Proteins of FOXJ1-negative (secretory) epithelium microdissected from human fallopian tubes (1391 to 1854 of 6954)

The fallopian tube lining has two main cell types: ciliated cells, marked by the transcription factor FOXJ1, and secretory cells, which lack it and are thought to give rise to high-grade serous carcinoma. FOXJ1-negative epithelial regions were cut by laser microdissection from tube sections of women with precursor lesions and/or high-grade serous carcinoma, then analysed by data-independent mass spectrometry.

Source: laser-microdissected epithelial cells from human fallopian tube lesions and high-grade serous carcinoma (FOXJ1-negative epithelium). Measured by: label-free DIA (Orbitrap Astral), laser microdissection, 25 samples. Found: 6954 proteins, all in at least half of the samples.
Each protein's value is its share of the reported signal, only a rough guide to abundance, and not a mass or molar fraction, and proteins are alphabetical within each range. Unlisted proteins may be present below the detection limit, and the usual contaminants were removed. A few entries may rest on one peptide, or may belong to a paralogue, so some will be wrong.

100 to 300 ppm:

| Gene | Description |
| --- | --- |
| ABHD10 | Palmitoyl-protein thioesterase ABHD10, mitochondrial |
| ABI1 | Abl interactor 1 |
| ACAD9 | Complex I assembly factor ACAD9, mitochondrial |
| ACADSB | Short/branched chain specific acyl-CoA dehydrogenase, mitochondrial |
| ADAM10 | Disintegrin and metalloproteinase domain-containing protein 10 |
| AHCYL1 | S-adenosylhomocysteine hydrolase-like protein 1 |
| AP2M1 | AP-2 complex subunit mu |
| AP3B1 | AP-3 complex subunit beta-1 |
| APOBEC3F | DNA dC->dU-editing enzyme APOBEC-3F |
| ASH2L | Set1/Ash2 histone methyltransferase complex subunit ASH2 |
| ATP5ME | ATP synthase F(0) complex subunit e, mitochondrial |
| BAX | Apoptosis regulator BAX |
| CAPRIN1 | Caprin-1 |
| CARM1 | Histone-arginine methyltransferase CARM1 |
| CBR4 | 3-oxoacyl-[acyl-carrier-protein] reductase |
| CDK11B | Cyclin-dependent kinase 11B |
| CHID1 | Chitinase domain-containing protein 1 |
| CLASP1 | CLIP-associating protein 1 |
| CLTB | Clathrin light chain B |
| COPS2 | COP9 signalosome complex subunit 2 |
| COX7A2L | Cytochrome c oxidase subunit 7A2-like, mitochondrial |
| CSK | Tyrosine-protein kinase CSK |
| CYP2S1 | Cytochrome P450 2S1 |
| CZIB | CXXC motif containing zinc binding protein |
| DBI | Acyl-CoA-binding protein |
| DDX21 | Nucleolar RNA helicase 2 |
| DDX27 | Probable ATP-dependent RNA helicase DDX27 |
| DEPTOR | DEP domain-containing mTOR-interacting protein |
| DNAJA1 | DnaJ homolog subfamily A member 1 |
| DUSP23 | Dual specificity protein phosphatase 23 |
| EFHD2 | EF-hand domain-containing protein D2 |
| EHD1 | EH domain-containing protein 1 |
| FLII | Protein flightless-1 homolog |
| GNA13 | Guanine nucleotide-binding protein subunit alpha-13 |
| HEBP2 | Heme-binding protein 2 |
| HPRT1 | Hypoxanthine-guanine phosphoribosyltransferase |
| IPO7 | Importin-7 |
| IRF2BPL | Probable E3 ubiquitin-protein ligase IRF2BPL |
| ISOC2 | Isochorismatase domain-containing protein 2 |
| LARP1 | La-related protein 1 |
| LIG3 | DNA ligase 3 |
| LPP | Lipoma-preferred partner |
| LUC7L2 | Putative RNA-binding protein Luc7-like 2 |
| MACF1 | Microtubule-actin cross-linking factor 1, isoforms 1/2/3/4/5 |
| MACROD1 | ADP-ribose glycohydrolase MACROD1 |
| MARS1 | Methionine--tRNA ligase, cytoplasmic |
| MAVS | Mitochondrial antiviral-signaling protein |
| MSH2 | DNA mismatch repair protein Msh2 |
| MSH6 | DNA mismatch repair protein Msh6 |
| NACC1 | Nucleus accumbens-associated protein 1 |
| NCOA5 | Nuclear receptor coactivator 5 |
| NDUFS2 | NADH dehydrogenase [ubiquinone] iron-sulfur protein 2, mitochondrial |
| NDUFS5 | NADH dehydrogenase [ubiquinone] iron-sulfur protein 5 |
| NELFCD | Negative elongation factor C/D |
| NIF3L1 | NIF3-like protein 1 |
| NUP98 | Nuclear pore complex protein Nup98-Nup96 |
| PDS5B | Sister chromatid cohesion protein PDS5 homolog B |
| PGLYRP2 | N-acetylmuramoyl-L-alanine amidase |
| PHF5A | PHD finger-like domain-containing protein 5A |
| PLEKHA7 | Pleckstrin homology domain-containing family A member 7 |
| PNPO | Pyridoxine-5'-phosphate oxidase |
| PRPF4 | U4/U6 small nuclear ribonucleoprotein Prp4 |
| PSIP1 | PC4 and SFRS1-interacting protein |
| PSMC3 | 26S proteasome regulatory subunit 6A |
| PSME3 | Proteasome activator complex subunit 3 |
| PSMF1 | Proteasome inhibitor PI31 subunit |
| PTPRA | Receptor-type tyrosine-protein phosphatase alpha |
| PTPRK | Receptor-type tyrosine-protein phosphatase kappa |
| RABL6 | Rab-like protein 6 |
| RAE1 | mRNA export factor RAE1 |
| RANBP2 | E3 SUMO-protein ligase RanBP2 |
| RPL37A | Large ribosomal subunit protein eL43 |
| RPS15 | Small ribosomal subunit protein uS19 |
| SBDS | Ribosome maturation protein SBDS |
| SEPTIN8 | Septin-8 |
| SERPING1 | Plasma protease C1 inhibitor |
| SH3GLB2 | Endophilin-B2 |
| SLC25A12 | Electrogenic aspartate/glutamate antiporter SLC25A12, mitochondrial |
| SLK | STE20-like serine/threonine-protein kinase |
| SMARCA5 | SWI/SNF-related matrix-associated actin-dependent regulator of chromatin subfamily A member 5 |
| SMARCD2 | SWI/SNF-related matrix-associated actin-dependent regulator of chromatin subfamily D member 2 |
| SMC3 | Structural maintenance of chromosomes protein 3 |
| SNX3 | Sorting nexin-3 |
| SOD1 | Superoxide dismutase [Cu-Zn] |
| SORBS3 | Vinexin |
| STUB1 | E3 ubiquitin-protein ligase CHIP |
| STXBP1 | Syntaxin-binding protein 1 |
| TOMM40 | Mitochondrial import receptor subunit TOM40 homolog |
| TPD52L2 | Tumor protein D54 |
| TPP1 | Tripeptidyl-peptidase 1 |
| TTR | Transthyretin |
| UBA2 | SUMO-activating enzyme subunit 2 |
| VPS36 | Vacuolar protein-sorting-associated protein 36 |
| WARS1 | Tryptophan--tRNA ligase, cytoplasmic |
| XPO7 | Exportin-7 |
| ZNF326 | DBIRD complex subunit ZNF326 |

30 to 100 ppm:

| Gene name | Description |
| --- | --- |
| AARSD1 | Alanyl-tRNA editing protein Aarsd1 |
| AASDHPPT | L-aminoadipate-semialdehyde dehydrogenase-phosphopantetheinyl transferase |
| ABCD3 | ATP-binding cassette sub-family D member 3 |
| ABCE1 | ATP-binding cassette sub-family E member 1 |
| ABCF3 | ATP-binding cassette sub-family F member 3 |
| ACAA1 | 3-ketoacyl-CoA thiolase, peroxisomal |
| ACAD8 | Isobutyryl-CoA dehydrogenase, mitochondrial |
| ACBD3 | Golgi resident protein GCP60 |
| ACSM3 | Acyl-coenzyme A synthetase ACSM3, mitochondrial |
| ACY1 | Aminoacylase-1 |
| ADK | Adenosine kinase |
| ADPRS | ADP-ribosylhydrolase ARH3 |
| AGK | Acylglycerol kinase, mitochondrial |
| AGO2 | Protein argonaute-2 |
| ALDH16A1 | Aldehyde dehydrogenase family 16 member A1 |
| ALDH18A1 | Delta-1-pyrroline-5-carboxylate synthase |
| ALG11 | GDP-Man:Man(3)GlcNAc(2)-PP-Dol alpha-1,2-mannosyltransferase |
| AP1M2 | AP-1 complex subunit mu-2 |
| AP2A2 | AP-2 complex subunit alpha-2 |
| APEH | Acylamino-acid-releasing enzyme |
| ARL2 | ADP-ribosylation factor-like protein 2 |
| ARMC10 | Armadillo repeat-containing protein 10 |
| ARPC1A | Actin-related protein 2/3 complex subunit 1A |
| ARPC1B | Actin-related protein 2/3 complex subunit 1B |
| ASPH | Aspartyl/asparaginyl beta-hydroxylase |
| ATP13A1 | Endoplasmic reticulum transmembrane helix translocase |
| ATP6V1E1 | V-type proton ATPase subunit E 1 |
| ATP6V1G1 | V-type proton ATPase subunit G 1 |
| ATP6V1H | V-type proton ATPase subunit H |
| AZGP1 | Zinc-alpha-2-glycoprotein |
| BAZ1B | Tyrosine-protein kinase BAZ1B |
| BCAT2 | Branched-chain-amino-acid aminotransferase, mitochondrial |
| BCKDHA | 2-oxoisovalerate dehydrogenase subunit alpha, mitochondrial |
| BOP1 | Ribosome biogenesis protein BOP1 |
| BPHL | Serine hydrolase BPHL |
| BRD4 | Bromodomain-containing protein 4 |
| BRIX1 | Ribosome biogenesis protein BRX1 homolog |
| BSG | Basigin |
| BTF3 | Transcription factor BTF3 |
| BYSL | Bystin |
| BZW2 | eIF5-mimic protein 1 |
| C11orf98 | Uncharacterized protein C11orf98 |
| CAB39 | Calcium-binding protein 39 |
| CARS1 | Cysteine--tRNA ligase, cytoplasmic |
| CASK | Peripheral plasma membrane protein CASK |
| CC2D1A | Coiled-coil and C2 domain-containing protein 1A |
| CCDC124 | Coiled-coil domain-containing protein 124 |
| CD2BP2 | CD2 antigen cytoplasmic tail-binding protein 2 |
| CD63 | CD63 antigen |
| CD81 | CD81 antigen |
| CDC37 | Hsp90 co-chaperone Cdc37 |
| CDH2 | Cadherin-2 |
| CELSR2 | Cadherin EGF LAG seven-pass G-type receptor 2 |
| CHDH | Choline dehydrogenase, mitochondrial |
| CISD2 | CDGSH iron-sulfur domain-containing protein 2 |
| CMPK2 | UMP-CMP kinase 2, mitochondrial |
| CMTR1 | Cap-specific mRNA (nucleoside-2'-O-)-methyltransferase 1 |
| COLGALT1 | Procollagen galactosyltransferase 1 |
| COPG2 | Coatomer subunit gamma-2 |
| COPS7A | COP9 signalosome complex subunit 7a |
| CP | Ceruloplasmin |
| CPT2 | Carnitine O-palmitoyltransferase 2, mitochondrial |
| CRYBG1 | Beta/gamma crystallin domain-containing protein 1 |
| CSNK1A1 | Casein kinase I isoform alpha |
| CSTF3 | Cleavage stimulation factor subunit 3 |
| CTNNBL1 | Beta-catenin-like protein 1 |
| CTPS2 | CTP synthase 2 |
| CUL3 | Cullin-3 |
| CUL4A | Cullin-4A |
| CYTH2 | Cytohesin-2 |
| DAPL1 | Death-associated protein-like 1 |
| DBNL | Drebrin-like protein |
| DBT | Lipoamide acyltransferase component of branched-chain alpha-keto acid dehydrogenase complex, mitochondrial |
| DCTN3 | Dynactin subunit 3 |
| DCTPP1 | dCTP pyrophosphatase 1 |
| DDI2 | Protein DDI1 homolog 2 |
| DDX18 | ATP-dependent RNA helicase DDX18 |
| DDX47 | Probable ATP-dependent RNA helicase DDX47 |
| DDX56 | Probable ATP-dependent RNA helicase DDX56 |
| DGLUCY | D-glutamate cyclase, mitochondrial |
| DIAPH1 | Protein diaphanous homolog 1 |
| DNAJA3 | DnaJ homolog subfamily A member 3, mitochondrial |
| DNAJC3 | DnaJ homolog subfamily C member 3 |
| DPM3 | Dolichol-phosphate mannosyltransferase subunit 3 |
| DPP3 | Dipeptidyl peptidase 3 |
| DRG1 | Developmentally-regulated GTP-binding protein 1 |
| DRG2 | Developmentally-regulated GTP-binding protein 2 |
| DUS2 | tRNA-dihydrouridine(20) synthase [NAD(P)+]-like |
| EBP | 3-beta-hydroxysteroid-Delta(8),Delta(7)-isomerase |
| EI24 | Etoposide-induced protein 2.4 homolog |
| EIF2B5 | Translation initiation factor eIF2B subunit epsilon |
| EIF3J | Eukaryotic translation initiation factor 3 subunit J |
| EIF3M | Eukaryotic translation initiation factor 3 subunit M |
| EIF4E | Eukaryotic translation initiation factor 4E |
| EIF4G2 | Eukaryotic translation initiation factor 4 gamma 2 |
| ELMO3 | Engulfment and cell motility protein 3 |
| ELMOD2 | ELMO domain-containing protein 2 |
| ENAH | Protein enabled homolog |
| ENDOD1 | Endonuclease domain-containing 1 protein |
| EPM2AIP1 | EPM2A-interacting protein 1 |
| EPS8L1 | Epidermal growth factor receptor kinase substrate 8-like protein 1 |
| EPS8L3 | Epidermal growth factor receptor kinase substrate 8-like protein 3 |
| ERH | Enhancer of rudimentary homolog |
| ERMP1 | Endoplasmic reticulum metallopeptidase 1 |
| ERO1A | ERO1-like protein alpha |
| ESYT2 | Extended synaptotagmin-2 |
| ETFA | Electron transfer flavoprotein subunit alpha, mitochondrial |
| EXOC4 | Exocyst complex component 4 |
| EXOSC6 | Exosome complex component MTR3 |
| FBXL19 | F-box/LRR-repeat protein 19 |
| FBXO21 | F-box only protein 21 |
| FGA | Fibrinogen alpha chain |
| FGF2 | Fibroblast growth factor 2 |
| FGG | Fibrinogen gamma chain |
| FIP1L1 | Pre-mRNA 3'-end-processing factor FIP1 |
| G6PD | Glucose-6-phosphate 1-dehydrogenase |
| GALNT2 | Polypeptide N-acetylgalactosaminyltransferase 2 |
| GAPVD1 | GTPase-activating protein and VPS9 domain-containing protein 1 |
| GATD3 | Glutamine amidotransferase-like class 1 domain-containing protein 3, mitochondrial |
| GHDC | GH3 domain-containing protein |
| GIMAP4 | GTPase IMAP family member 4 |
| GLG1 | Golgi apparatus protein 1 |
| GLRX3 | Glutaredoxin-3 |
| GLRX5 | Glutaredoxin-related protein 5, mitochondrial |
| GMDS | GDP-mannose 4,6 dehydratase |
| GMPR | GMP reductase 1 |
| GPAA1 | GPI-anchor transamidase component GPAA1 |
| GSDMD | Gasdermin-D |
| GTF2F2 | General transcription factor IIF subunit 2 |
| GYG1 | Glycogenin-1 |
| GYS1 | Glycogen [starch] synthase, muscle |
| H2AC4/H2AC25/H2AC6 | Histone H2A type 1-B/E |
| HACD3 | Very-long-chain (3R)-3-hydroxyacyl-CoA dehydratase 3 |
| HBD | Hemoglobin subunit delta |
| HDGFL3 | Hepatoma-derived growth factor-related protein 3 |
| HID1 | Protein HID1 |
| HLA-C | HLA class I histocompatibility antigen, C alpha chain |
| HM13 | Signal peptide peptidase |
| HMG20A | High mobility group protein 20A |
| HMGB2 | High mobility group protein B2 |
| HP | Haptoglobin |
| HPX | Hemopexin |
| HSPA14 | Heat shock 70 kDa protein 14 |
| HSPA4L | Heat shock 70 kDa protein 4L |
| HTRA2 | Serine protease HTRA2, mitochondrial |
| IAH1 | Isoamyl acetate-hydrolyzing esterase 1 homolog |
| IFT140 | Intraflagellar transport protein 140 homolog |
| IFT25 | Intraflagellar transport protein 25 homolog |
| IGF2BP2 | Insulin-like growth factor 2 mRNA-binding protein 2 |
| IGKV3D-11/IGKV3-11 | Immunoglobulin kappa variable 3D-11 |
| IK | Protein Red |
| ILK | Scaffold protein ILK |
| ILKAP | Integrin-linked kinase-associated serine/threonine phosphatase 2C |
| IMP3 | U3 small nucleolar ribonucleoprotein protein IMP3 |
| IRF9 | Interferon regulatory factor 9 |
| ITPR3 | Inositol 1,4,5-trisphosphate-gated calcium channel ITPR3 |
| KDM3B | Lysine-specific demethylase 3B |
| KLC1 | Kinesin light chain 1 |
| KYAT3 | Kynurenine--oxoglutarate transaminase 3 |
| LAMTOR4 | Ragulator complex protein LAMTOR4 |
| LCLAT1 | Lysocardiolipin acyltransferase 1 |
| LMCD1 | LIM and cysteine-rich domains protein 1 |
| LNPK | Endoplasmic reticulum junction formation protein lunapark |
| LRRCC1 | Leucine-rich repeat and coiled-coil domain-containing protein 1 |
| LSM4 | U6 snRNA-associated Sm-like protein LSm4 |
| LTF | Lactotransferrin |
| LTV1 | Protein LTV1 homolog |
| LUC7L3 | Luc7-like protein 3 |
| LYPLA2 | Acyl-protein thioesterase 2 |
| LZTFL1 | Leucine zipper transcription factor-like protein 1 |
| MAGED2 | Melanoma-associated antigen D2 |
| MAP1B | Microtubule-associated protein 1B |
| MAPK13 | Mitogen-activated protein kinase 13 |
| MAPK3 | Mitogen-activated protein kinase 3 |
| MARCKS | Myristoylated alanine-rich C-kinase substrate |
| MATN2 | Matrilin-2 |
| ME2 | NAD-dependent malic enzyme, mitochondrial |
| MEIS1 | Homeobox protein Meis1 |
| MEPCE | 7SK snRNA methylphosphate capping enzyme |
| MFSD10 | Major facilitator superfamily domain-containing protein 10 |
| MMUT | Methylmalonyl-CoA mutase, mitochondrial |
| MPG | DNA-3-methyladenine glycosylase |
| MPST | 3-mercaptopyruvate sulfurtransferase |
| MRPL13 | Large ribosomal subunit protein uL13m |
| MRPL15 | Large ribosomal subunit protein uL15m |
| MRPL23 | Large ribosomal subunit protein uL23m |
| MRPL38 | Large ribosomal subunit protein mL38 |
| MRPS28 | Small ribosomal subunit protein bS1m |
| MT-CYB | Cytochrome b |
| MTAP | S-methyl-5'-thioadenosine phosphorylase |
| MTREX | Exosome RNA helicase MTR4 |
| MYO6 | Unconventional myosin-VI |
| NDUFA7 | NADH dehydrogenase [ubiquinone] 1 alpha subcomplex subunit 7 |
| NDUFB3 | NADH dehydrogenase [ubiquinone] 1 beta subcomplex subunit 3 |
| NDUFB5 | NADH dehydrogenase [ubiquinone] 1 beta subcomplex subunit 5, mitochondrial |
| NEK9 | Serine/threonine-protein kinase Nek9 |
| NELFA | Negative elongation factor A |
| NFIX | Nuclear factor 1 X-type |
| NID1 | Nidogen-1 |
| NIPSNAP2 | Protein NipSnap homolog 2 |
| NOC2L | Nucleolar complex protein 2 homolog |
| NOP10 | H/ACA ribonucleoprotein complex subunit 3 |
| NPTN | Neuroplastin |
| NUCB1 | Nucleobindin-1 |
| NUDCD1 | NudC domain-containing protein 1 |
| NUDCD2 | NudC domain-containing protein 2 |
| NUDT16 | U8 snoRNA-decapping enzyme |
| NUP153 | Nuclear pore complex protein Nup153 |
| NUP160 | Nuclear pore complex protein Nup160 |
| NUP210 | Nuclear pore membrane glycoprotein 210 |
| NUP214 | Nuclear pore complex protein Nup214 |
| NUP85 | Nuclear pore complex protein Nup85 |
| NXF1 | Nuclear RNA export factor 1 |
| OCLN | Occludin |
| OGA | Protein O-GlcNAcase |
| OGT | UDP-N-acetylglucosamine--peptide N-acetylglucosaminyltransferase 110 kDa subunit |
| PACSIN2 | Protein kinase C and casein kinase substrate in neurons protein 2 |
| PAX8 | Paired box protein Pax-8 |
| PAXX | Protein PAXX |
| PBDC1 | Protein PBDC1 |
| PBLD | Phenazine biosynthesis-like domain-containing protein |
| PBXIP1 | Pre-B-cell leukemia transcription factor-interacting protein 1 |
| PCM1 | Pericentriolar material 1 protein |
| PDCD10 | Programmed cell death protein 10 |
| PDPR | Pyruvate dehydrogenase phosphatase regulatory subunit, mitochondrial |
| PDXDC1 | Pyridoxal-dependent decarboxylase domain-containing protein 1 |
| PFDN6 | Prefoldin subunit 6 |
| PGAM5 | Serine/threonine-protein phosphatase PGAM5, mitochondrial |
| PGM2L1 | Glucose 1,6-bisphosphate synthase |
| PGR | Progesterone receptor |
| PI4KA | Phosphatidylinositol 4-kinase alpha |
| PIGK | GPI-anchor transamidase |
| PIGT | GPI-anchor transamidase component PIGT |
| PITPNA | Phosphatidylinositol transfer protein alpha isoform |
| PITRM1 | Presequence protease, mitochondrial |
| PKN2 | Serine/threonine-protein kinase N2 |
| PKP4 | Plakophilin-4 |
| PLEKHA5 | Pleckstrin homology domain-containing family A member 5 |
| PLPBP | Pyridoxal phosphate homeostasis protein |
| PLS3 | Plastin-3 |
| PNKP | Bifunctional polynucleotide phosphatase/kinase |
| POLDIP2 | Polymerase delta-interacting protein 2 |
| POLR2B | DNA-directed RNA polymerase II subunit RPB2 |
| PPID | Peptidyl-prolyl cis-trans isomerase D |
| PPIE | Peptidyl-prolyl cis-trans isomerase E |
| PPIL4 | Peptidyl-prolyl cis-trans isomerase-like 4 |
| PPP1CB | Serine/threonine-protein phosphatase PP1-beta catalytic subunit |
| PREP | Prolyl endopeptidase |
| PRPF31 | U4/U6 small nuclear ribonucleoprotein Prp31 |
| PRPS2 | Ribose-phosphate pyrophosphokinase 2 |
| PRRC1 | Protein PRRC1 |
| PRXL2A | Peroxiredoxin-like 2A |
| PSMB10 | Proteasome subunit beta type-10 |
| PSMB5 | Proteasome subunit beta type-5 |
| PSMD12 | 26S proteasome non-ATPase regulatory subunit 12 |
| PSMD9 | 26S proteasome non-ATPase regulatory subunit 9 |
| PSPH | Phosphoserine phosphatase |
| PTK7 | Inactive tyrosine-protein kinase 7 |
| PTPN23 | Tyrosine-protein phosphatase non-receptor type 23 |
| PURB | Transcriptional regulator protein Pur-beta |
| PWP2 | Periodic tryptophan protein 2 homolog |
| QKI | KH domain-containing RNA-binding protein QKI |
| RAB13 | Ras-related protein Rab-13 |
| RAB35 | Ras-related protein Rab-35 |
| RAB5B | Ras-related protein Rab-5B |
| RABL2A/RABL2B | Rab-like protein 2A |
| RAD21 | Double-strand-break repair protein rad21 homolog |
| RANGAP1 | Ran GTPase-activating protein 1 |
| RAP1A | Ras-related protein Rap-1A |
| RBBP7 | Histone-binding protein RBBP7 |
| RBM12B | RNA-binding protein 12B |
| RELA | Transcription factor p65 |
| RHOG | Rho-related GTP-binding protein RhoG |
| RHOT1 | Mitochondrial Rho GTPase 1 |
| RHOT2 | Mitochondrial Rho GTPase 2 |
| RIOX1 | Ribosomal oxygenase 1 |
| RNF213 | E3 ubiquitin-protein ligase RNF213 |
| RPF2 | Ribosome production factor 2 homolog |
| RPL28 | Large ribosomal subunit protein eL28 |
| RPRD1A | Regulation of nuclear pre-mRNA domain-containing protein 1A |
| RRAGA | Ras-related GTP-binding protein A |
| RRAS2 | Ras-related protein R-Ras2 |
| RRP9 | U3 small nucleolar RNA-interacting protein 2 |
| RSPH4A | Radial spoke head protein 4 homolog A |
| RSPH9 | Radial spoke head protein 9 homolog |
| S100A8 | Protein S100-A8 |
| SCP2 | Sterol carrier protein 2 |
| SEC16A | Protein transport protein Sec16A |
| SEPTIN10 | Septin-10 |
| SEPTIN11 | Septin-11 |
| SEPTIN3 | Neuronal-specific septin-3 |
| SIAE | Sialate O-acetylesterase |
| SKIC8 | Superkiller complex protein 8 |
| SLC25A22 | Mitochondrial glutamate carrier 1 |
| SLC44A2 | Choline transporter-like protein 2 |
| SLC4A2 | Anion exchange protein 2 |
| SLTM | SAFB-like transcription modulator |
| SNAP23 | Synaptosomal-associated protein 23 |
| SNTB2 | Beta-2-syntrophin |
| SNX5 | Sorting nexin-5 |
| SNX9 | Sorting nexin-9 |
| SOD3 | Extracellular superoxide dismutase [Cu-Zn] |
| SORL1 | Sortilin-related receptor |
| SPAG6 | Sperm-associated antigen 6 |
| SPCS3 | Signal peptidase complex subunit 3 |
| SPON1 | Spondin-1 |
| SPTLC1 | Serine palmitoyltransferase 1 |
| SREK1 | Splicing regulatory glutamine/lysine-rich protein 1 |
| SRP68 | Signal recognition particle subunit SRP68 |
| STARD10 | START domain-containing protein 10 |
| STAT6 | Signal transducer and activator of transcription 6 |
| STX12 | Syntaxin-12 |
| STX7 | Syntaxin-7 |
| STXBP3 | Syntaxin-binding protein 3 |
| SUMF2 | Inactive C-alpha-formylglycine-generating enzyme 2 |
| SUN2 | SUN domain-containing protein 2 |
| SURF6 | Surfeit locus protein 6 |
| SYNE1 | Nesprin-1 |
| TARS2 | Threonine--tRNA ligase, mitochondrial |
| TBL1XR1 | F-box-like/WD repeat-containing protein TBL1XR1 |
| TFRC | Transferrin receptor protein 1 |
| TIMM50 | Mitochondrial import inner membrane translocase subunit TIM50 |
| TIMM8A | Mitochondrial import inner membrane translocase subunit Tim8 A |
| TJP1 | Tight junction protein 1 |
| TJP2 | Tight junction protein 2 |
| TK2 | Thymidine kinase 2, mitochondrial |
| TM9SF2 | Transmembrane 9 superfamily member 2 |
| TM9SF4 | Transmembrane 9 superfamily member 4 |
| TMC4 | Voltage-gated chloride channel TMC4 |
| TMED7 | Transmembrane emp24 domain-containing protein 7 |
| TMLHE | Trimethyllysine dioxygenase, mitochondrial |
| TMOD3 | Tropomodulin-3 |
| TMX3 | Protein disulfide-isomerase TMX3 |
| TNKS1BP1 | 182 kDa tankyrase-1-binding protein |
| TOP1 | DNA topoisomerase 1 |
| TPD52 | Tumor protein D52 |
| TPD52L1 | Tumor protein D53 |
| TPM1 | Tropomyosin alpha-1 chain |
| TRAPPC4 | Trafficking protein particle complex subunit 4 |
| TRIM2 | Tripartite motif-containing protein 2 |
| TSN | Translin |
| U2SURP | U2 snRNP-associated SURP motif-containing protein |
| UBXN1 | UBX domain-containing protein 1 |
| UBXN6 | UBX domain-containing protein 6 |
| UBXN7 | UBX domain-containing protein 7 |
| UCHL5 | Ubiquitin carboxyl-terminal hydrolase isozyme L5 |
| UFD1 | Ubiquitin recognition factor in ER-associated degradation protein 1 |
| UNC45A | Protein unc-45 homolog A |
| UQCRQ | Cytochrome b-c1 complex subunit 8 |
| USP24 | Ubiquitin carboxyl-terminal hydrolase 24 |
| VAMP2 | Vesicle-associated membrane protein 2 |
| VMA21 | Vacuolar ATPase assembly integral membrane protein VMA21 |
| VPS13C | Intermembrane lipid transfer protein VPS13C |
| VPS25 | Vacuolar protein-sorting-associated protein 25 |
| VPS26B | Vacuolar protein sorting-associated protein 26B |
| VPS4A | Vacuolar protein sorting-associated protein 4A |
| VTA1 | Vacuolar protein sorting-associated protein VTA1 homolog |
| WASF2 | Actin-binding protein WASF2 |
| WDR33 | pre-mRNA 3' end processing protein WDR33 |
| WDR36 | WD repeat-containing protein 36 |
| WDR43 | WD repeat-containing protein 43 |
| WFS1 | Wolframin |
| WRNIP1 | ATPase WRNIP1 |
| XAB2 | Pre-mRNA-splicing factor SYF1 |
| XPC | DNA repair protein complementing XP-C cells |
| YLPM1 | YLP motif-containing protein 1 |
| ZCCHC8 | Zinc finger CCHC domain-containing protein 8 |
| ZMAT2 | Zinc finger matrin-type protein 2 |